# Trypanosoma brucei Tb927.11.5520 (triosephosphate isomerase)

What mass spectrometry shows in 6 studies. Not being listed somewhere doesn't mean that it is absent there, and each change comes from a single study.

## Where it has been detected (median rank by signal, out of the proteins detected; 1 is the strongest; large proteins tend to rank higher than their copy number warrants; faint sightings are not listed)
  cultured cells: #24 of 3700 (4 studies, 20 to 35)
  bloodstream form: #60 of 3900 (1 study)

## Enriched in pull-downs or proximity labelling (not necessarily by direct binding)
  anti-GFP pull-downs from procyclic-form Trypanosoma brucei brucei cells | eYFP-MVP1 pull-down vs untagged parental control, Brij-36 low salt | quantified only in eYFP-MVP1 (n=3)
  anti-GFP pull-downs from procyclic-form Trypanosoma brucei brucei cells | eYFP-MVP1 pull-down vs untagged parental control, Triton X-100 low salt | 2.1-fold (n=3)